## TTYH2 (Protein tweety homolog 2), Homo sapiens [Q9BSA4]

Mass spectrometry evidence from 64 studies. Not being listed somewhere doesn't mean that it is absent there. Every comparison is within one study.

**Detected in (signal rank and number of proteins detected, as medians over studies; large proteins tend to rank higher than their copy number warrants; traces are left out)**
LNCaP AI cells [rank 510 of 6700 (1 study)]
SiHa cells [rank 660 of 1400 (1 study)]
MO3.13 cells [rank 790 of 1700 (1 study)]
heart left ventricle [rank 1600 of 5500 (1 study)]
cerebral cortex [rank 1700 of 6100 (2 studies, 1200 to 2200)]
prefrontal cortex [rank 880 of 1500 (1 study)]
iPSC-derived neurons [rank 2200 of 7400 (2 studies, 980 to 3500)]
SK-MEL-28 cells [rank 2300 of 7000 (2 studies, 1800 to 2700)]
K029A cells [rank 2300 of 6600 (1 study)]
brainstem [rank 2000 of 4000 (1 study)]
iPSC-derived retinal pigment epithelium [rank 2900 of 7600 (1 study)]
microglia [rank 2900 of 7200 (1 study)]
melanoma cells [rank 3100 of 7400 (1 study)]
frontal cortex [rank 2800 of 5500 (2 studies, 2100 to 3500)]
monocyte-derived macrophages [rank 2700 of 5100 (2 studies, 2600 to 2800)]
skin-derived mast cells [rank 2400 of 4100 (1 study)]
retinal pigment epithelium [rank 3300 of 7100 (1 study)]
white matter [rank 3600 of 6900 (1 study)]
hippocampus [rank 3200 of 5300 (1 study)]
SK-MEL-2 cells [rank 4100 of 8000 (1 study)]
perirhinal cortex [rank 3200 of 4900 (1 study)]
substantia nigra [rank 3500 of 5200 (1 study)]
midbrain organoids [rank 3900 of 6300 (1 study)]
induced neurons [rank 4700 of 8000 (2 studies, 3000 to 6500)]
iPSC-derived astrocytes (Homo sapiens with JC polyomavirus) [rank 4800 of 7600 (1 study)]
WM239A cells [rank 4800 of 7200 (1 study)]
NB1 cells [rank 4600 of 6700 (1 study)]
HAP1 cells [rank 4800 of 7100 (1 study)]
1321N1 cells [rank 6200 of 11000 (1 study)]

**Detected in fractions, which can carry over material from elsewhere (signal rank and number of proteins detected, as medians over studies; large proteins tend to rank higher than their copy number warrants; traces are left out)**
IGR37 cells, insoluble secretome fraction [rank 94 of 420 (1 study)]
brain white matter, myelin [rank 520 of 4600 (1 study)]
angular gyrus, sarkosyl-insoluble fraction [rank 900 of 7500 (1 study)]
Jurkat cells, extracellular vesicles [rank 1000 of 3600 (1 study)]
LNCaP cells, extracellular vesicles [rank 1100 of 3800 (1 study)]
metastatic melanoma tissue, extracellular vesicles [rank 1600 of 6000 (1 study)]
A549 cells, late endosomes (Homo sapiens with Influenza A virus) [rank 2100 of 7200 (1 study)]

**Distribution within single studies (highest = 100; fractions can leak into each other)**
soft tissue cancer cell lines 100, skin cancer cell lines 30, pleura cancer cell lines 24, bone cancer cell lines 12, down to thyroid cancer cells 4
KOPN-8 cells cell surface 100, REH cells cell surface 82, EBV B lymphoblastoid cells cell surface 49
RPMI-7951 cells 100, SH-4 cells 15, SK-MEL-3 cells 5, SK-MEL-1 cells 5, down to A375 cells 1

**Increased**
3D culture vs 2D adherent culture, control shGFP cells — human A673 Ewing sarcoma cells — 1.4× (n=3)
development group (neonates and infants) vs children and adults — brain microvessels isolated from post-mortem human cortex — 4.4× (n=10)
Torin plus ATR inhibitor vs Torin alone — cultured human cells (FamC set) — 1.7× (n=4)
Torin plus ATR inhibitor vs Torin alone — cultured human cells (FamB set) — 1.6× (n=4)
14 days of differentiation (PBS) vs undifferentiated — human neural stem cells differentiated in culture for 14 days vs human neural stem cells in culture — 2.2× (n=3)
BRG1 knockout after 8 months vs early time point — human HCT116 colorectal cancer cells — 1.4× (n=2)
Torin vs untreated, in quintuple ER-phagy receptor knockout — day-12 induced neurons derived from human H9 embryonic stem cells — 1.5× (n=3)
day 3 of neuronal differentiation vs undifferentiated iPSCs — human KOLF2.1J iPSCs differentiated into neurons in culture — 7.5× (n=5)
day 7 of neuronal differentiation vs undifferentiated iPSCs — human KOLF2.1J iPSCs differentiated into neurons in culture — 12× (n=5)
day 10 of neuronal differentiation vs undifferentiated iPSCs — human KOLF2.1J iPSCs differentiated into neurons in culture — 11× (n=5)
day 14 of neuronal differentiation vs undifferentiated iPSCs — human KOLF2.1J iPSCs differentiated into neurons in culture — 11× (n=5); this study has 2 more such comparisons
MYLIP knockdown vs non-targeting control — lysosomes isolated by Lyso-IP from human K562 CRISPRi cells (total lysosomal extract) — 1.4× (n=3)
ALKAL2 with lorlatinib vs ALKAL2 alone, 24 h — human NB1 neuroblastoma cells — 1.4× (n=2)
DOT1L inhibitor plus EZH2 inhibitor vs DMSO — human OCI-Ly18 diffuse large B cell lymphoma cells — 2× (n=4)
DOT1L inhibitor plus EZH2 inhibitor vs DMSO — human OCI-Ly8 diffuse large B cell lymphoma cells — 1.8× (n=4)
doxycycline-induced CDS2 knockout vs DMSO vehicle — human OMM2.5 uveal melanoma cells expressing Cas9 with a doxycycline-inducible CDS2 sgRNA — 1.4× (n=3)
day 3 vs day 0 of neuronal induction, 2D culture — human ReNcell neural stem cells differentiated into neurons — 3.4× (n=2)
day 8 vs day 0 of neuronal induction, 2D culture — human ReNcell neural stem cells differentiated into neurons — 3.2× (n=2)
day 18 vs day 0 of neuronal induction, 2D culture — human ReNcell neural stem cells differentiated into neurons — 3× (n=2)
day 3 vs day 0 of neuronal induction, 3D culture — human ReNcell neural stem cells differentiated into neurons — 2.4× (n=2); this study has 2 more such comparisons
differentiation for 10 days vs undifferentiated, wild type — human SH-SY5Y neuroblastoma cells — 2.5× (n=3)
tRNALeu(TAA) transfection vs no tRNA, both with 100 nM camptothecin — human TOV-112D ovarian cancer cells treated with transfection reagent — 1.6× (n=3)

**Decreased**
term vs second trimester gestation — extracellular vesicles isolated from human amniotic fluid — 2.9× (n=6)
Torin vs DMSO — cultured human cells (FamC set) — 1.5× (n=4)
TNFα and IL-1β stimulation (14 days) vs unstimulated — small extracellular vesicles from the supernatant of human iPSC-derived astrocytes — 4.4× (n=5)
chronic BRAF-inhibitor resistant vs parental, both DMSO-treated — human K029A melanoma cells — 45× (n=3)
CL1-5 cell line vs CL1-0 cell line — membrane proteins from human lung adenocarcinoma cell lines — quantified only in CL1-0 (n=3)
100 nM crenolanib vs DMSO control — extracellular vesicles secreted by human MOLM-14 acute myeloid leukemia cells — 1.5× (n=3)
CAF-induced MDSC vs immature dendritic cells — monocyte-derived myeloid cells from healthy human blood donors — quantified only in Immature DC (n=3)
12 h after enzymatic dissociation vs undissociated monolayer — human induced pluripotent stem cell-derived retinal pigment epithelium monolayers — 1.3× (n=3)
48 h after enzymatic dissociation vs undissociated monolayer — human induced pluripotent stem cell-derived retinal pigment epithelium monolayers — 1.6× (n=3)

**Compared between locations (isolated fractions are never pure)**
late vs early endosomes, infected without amphotericin B — Homo sapiens A549 cells — 3.3× higher (n=3)
isolated cerebral vessels vs bulk cortical tissue — cortical brain tissue of healthy adult humans — 3.1× lower (n=4)
100,000 g pellet vs 10,000 g pellet — extracellular vesicles from conditioned medium of human Jurkat cells — 5.1× higher (n=3)

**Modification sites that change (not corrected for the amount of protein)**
S444 phosphorylation (Q9BSA4): SCF (8 min) vs untreated — human skin-derived mast cells cultured from skin — quantified only in SCF 8 min (n=3)
S444 phosphorylation (Q9BSA4): SCF (30 min) vs untreated — human skin-derived mast cells cultured from skin — quantified only in SCF 30 min (n=3)
S444 phosphorylation (Q9BSA4): SCF (8 min) vs untreated — human skin-derived mast cells cultured from foreskin tissue — quantified only in SCF 8 min (n=3)
S444 phosphorylation (Q9BSA4): SCF (30 min) vs untreated — human skin-derived mast cells cultured from foreskin tissue — quantified only in SCF 30 min (n=3)
S504 phosphorylation (Q9BSA4): Salmonella infection (30 min) vs uninfected — human HCT116 cells — 3.1× lower (n=3)
S504 phosphorylation (Q9BSA4): Salmonella infection for 2 h vs 30 min — human HCT116 cells — 1.8× higher (n=3)
S512 phosphorylation (Q9BSA4): Salmonella infection (30 min) vs uninfected — human HCT116 cells — 3.1× lower (n=3)
S512 phosphorylation (Q9BSA4): Salmonella infection for 2 h vs 30 min — human HCT116 cells — 1.8× higher (n=3)
S512 phosphorylation (Q9BSA4): 10% serum (10 min) vs untreated — human ML-1 cells — 7.2× lower (n=4)
Y494 phosphorylation (Q9BSA4): imatinib-resistant ImR vs parental K562, both drug-free — human K562 chronic myeloid leukemia cells and their imatinib-resistant derivative ImR — 4.6× higher (n=4)
Y494 phosphotyrosine (Q9BSA4): BTK L528W vs wild-type BTK, both DMSO-treated — human TMD8 lymphoma cells expressing BTK — 1.8× higher (n=2)
Y494 phosphotyrosine (Q9BSA4): pirtobrutinib vs DMSO in wild-type BTK cells — human TMD8 lymphoma cells expressing BTK — 1.9× higher (n=2)
Y494 phosphotyrosine (Q9BSA4): pirtobrutinib vs DMSO in BTK L528W cells — human TMD8 lymphoma cells expressing BTK — 1.4× higher (n=3)
Y494 tyrosine phosphorylation (Q9BSA4): CSK inhibitor (15 min) vs DMSO — human TMD8 B-cell lymphoma cells — 2× higher (n=3)
Y494 tyrosine phosphorylation (Q9BSA4): CSK inhibitor (120 min) vs DMSO — human TMD8 B-cell lymphoma cells — 1.9× higher (n=3)